Title: Cystatin-B (Cstb), Rattus norvegicus [P01041]

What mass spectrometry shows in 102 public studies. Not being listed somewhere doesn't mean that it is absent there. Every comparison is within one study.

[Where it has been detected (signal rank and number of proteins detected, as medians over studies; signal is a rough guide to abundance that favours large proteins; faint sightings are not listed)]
* thymus	no. 60 of 3800 (1 study)
* NR8383 cells	no. 100 of 3700 (2 studies, 73 to 130)
* PC12 cells	no. 170 of 3600 (3 studies, 130 to 290)
* NR8383 macrophages	no. 140 of 1300 (1 study)
* lung	no. 420 of 5100 (3 studies, 340 to 490)
* intestinal fluid	no. 130 of 480 (1 study)
* cerebellar white matter	no. 480 of 4900 (1 study)
* spleen	no. 370 of 2600 (1 study)
* cerebral cortex	no. 460 of 3900 (1 study)
* kidney	no. 390 of 2900 (5 studies, 330 to 460)
* left atrium	no. 560 of 5600 (1 study)
* trigeminal ganglion	no. 530 of 4800 (1 study)
* bone marrow mesenchymal stromal cells	no. 710 of 7300 (1 study)
* left ventricle	no. 660 of 5400 (1 study)
* heart ventricle	no. 420 of 2100 (1 study)
* heart left ventricle	no. 520 of 3300 (5 studies, 440 to 1900)
* right atrium	no. 690 of 5700 (1 study)
* retina	no. 240 of 690 (1 study)
* spinal cord	no. 720 of 5500 (4 studies, 380 to 940)
* medial amygdala	no. 660 of 4500 (1 study)
* kidney tubules	no. 760 of 5900 (1 study)
* INS-1 832/13 cells	no. 560 of 3200 (1 study)
* right ventricle	no. 580 of 3200 (2 studies, 500 to 660)
* cerebellum molecular layer	no. 740 of 5100 (1 study)
* prostate	no. 660 of 3900 (1 study)
* cardiomyocytes	no. 630 of 3500 (4 studies, 210 to 700)
* glomerulus	no. 840 of 6200 (1 study)
* cultured neuronal cells	no. 880 of 6300 (1 study)
* heart primordium	no. 960 of 7200 (1 study)
* bronchoalveolar lavage fluid	no. 250 of 470 (1 study)
* neocortex	no. 730 of 3300 (1 study)
* brain	no. 710 of 3100 (8 studies, middle half 460 to 960)
* hippocampus	no. 860 of 4400 (8 studies, middle half 690 to 1500)
* periodontal ligament	no. 320 of 600 (1 study)
* colon	no. 620 of 1800 (1 study)
* Sertoli cells	no. 970 of 4400 (1 study)
* heart	no. 930 of 4000 (11 studies, middle half 780 to 1200)
* testis	no. 830 of 3000 (4 studies, 640 to 930)
* frontal cortex	no. 1200 of 5800 (2 studies, 1100 to 1300)
* INS-1E cells	no. 1300 of 6300 (2 studies, 1000 to 1500)
* muscle	no. 610 of 1400 (1 study)
* ependymal cells	no. 540 of 1100 (1 study)
* skeletal muscle	no. 830 of 2600 (2 studies)
* cardiac fibroblasts	no. 870 of 2800 (1 study)
* urine	no. 720 of 1900 (1 study)
* ovary	no. 830 of 2400 (1 study)
* liver	no. 1000 of 3300 (11 studies, middle half 800 to 1300)
* astrocytes	no. 840 of 2200 (2 studies, 440 to 1200)
* spinal dorsal horn	no. 750 of 1700 (1 study)
* primitive heart tube	no. 1600 of 7100 (1 study)
* cochlea	no. 870 of 2000 (1 study)
* primary hepatocytes	no. 910 of 2200 (1 study)
* cortical neurons	no. 1400 of 4700 (1 study)
* spermatids	no. 1400 of 4200 (1 study)
* INS-1 cells	no. 1600 of 5000 (1 study)
* atrial cardiomyocytes	no. 1500 of 4400 (1 study)
* spermatocytes	no. 1500 of 4300 (1 study)
* submandibular gland	no. 1600 of 4700 (1 study)
* lateral septum	no. 1500 of 3800 (1 study)
* visual cortex	no. 1100 of 1900 (1 study)
* RCS cells	no. 1600 of 3400 (1 study)
* cardiomyocyte-neuron co-culture	no. 1400 of 2500 (1 study)
* neurointermediate lobe of pituitary	no. 2400 of 7400 (2 studies, 1900 to 2900)
* medial prefrontal cortex	no. 2300 of 4500 (1 study)
* oligodendrocyte precursor cells	no. 2300 of 3400 (1 study)

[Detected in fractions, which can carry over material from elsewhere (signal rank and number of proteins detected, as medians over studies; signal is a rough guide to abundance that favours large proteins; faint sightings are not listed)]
* NR8383 cells, culture medium	no. 50 of 450 (1 study)
* NR8383 macrophages, culture medium	no. 55 of 540 (1 study)
* INS-1E cells, cytoplasm	no. 260 of 6800 (1 study)
* PC12 cells, culture medium	no. 330 of 1900 (1 study)
* cultured neuronal cells, culture medium	no. 610 of 2900 (1 study)
* frontal cortex, synaptosomes	no. 1400 of 6700 (1 study)

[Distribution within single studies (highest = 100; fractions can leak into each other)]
* kidney 100, lung 76, brain 71, spleen 61, down to skeletal muscle 21
* kidney 100, lung 64, skeletal muscle 34, testis 30
* kidney 100, brain 57, testis 36, liver 31
* fractions of INS-1E cells: cytoplasm 100, whole 16, membranes 1, nucleus 1

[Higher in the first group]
* MCAO with 7 days reperfusion vs sham — right cerebral cortex of adult rats — 1.9-fold (n=4)
* 15 days vs day of myocardial infarction, untreated — heart tissue of rats — quantified only in MI day 15 (n=3)
* 3 days of differentiation vs undifferentiated myoblasts — membrane-enriched fraction of rat L6 myoblast cell line differentiated into myotubes — 1.8-fold (n=3)
* 7-day myotubes vs undifferentiated myoblasts — membrane-enriched fraction of rat L6 myoblast cell line differentiated into myotubes — 3-fold (n=3)
* pork protein diet vs casein diet — liver of male Sprague-Dawley rats — 1.6-fold (n=10)
* Torin1 vs untreated, wild type — rat RCS chondrosarcoma cells — 1.6-fold (n=4)

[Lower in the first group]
* bile acid diet (1% w/w, 10 days) vs control diet — colonic epithelial cells isolated from male Wistar Munich rats — 1.5-fold (n=5)
* Tbx18 transduction vs GFP transduction — neonatal rat ventricular myocytes in culture — 1.5-fold (n=5)
* ATG5 knockout vs wild type — rat PC12 cells (total cell lysate) — 1.5-fold (n=3)

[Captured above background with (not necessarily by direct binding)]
* AKAP2 immunoprecipitation vs control IgG — anti-AKAP2 immunoprecipitations from primary rat cardiac fibroblasts — 2.9-fold (n=3)

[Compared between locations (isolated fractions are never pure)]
* brain vs liver — Rattus norvegicus — 1.9-fold higher (n=3)
* C6 glioma cells vs astrocytes — Rattus norvegicus — 1.6-fold lower (n=11)
* defect callus with scaffold vs contralateral bone, non-diabetic rats, 21 days — femoral bone tissue of rats — 1.4-fold higher (n=4)
* defect callus with scaffold vs contralateral bone, diabetic rats, 21 days — femoral bone tissue of rats — 1.3-fold higher (n=4)
* cytoplasm vs total lysate — Rattus norvegicus INS-1E cells — 4.4-fold higher (n=3)
* membrane fraction vs total lysate — Rattus norvegicus INS-1E cells — 26-fold lower (n=3)
* nucleus vs total lysate — Rattus norvegicus INS-1E cells — 41-fold lower (n=3)
* kidney vs liver — Rattus norvegicus — 3.1-fold higher (n=3)
* liver vs brain — Rattus norvegicus — 2.3-fold lower (n=8, technical repeats)
* lung vs kidney — Rattus norvegicus — 1.7-fold lower (n=4)
* skeletal muscle vs heart — Rattus norvegicus — 2.1-fold lower (n=8, technical repeats)
* leg muscle vs kidney — Rattus norvegicus — 2.7-fold lower (n=4)
* testis vs kidney — Rattus norvegicus — 3.2-fold lower (n=4)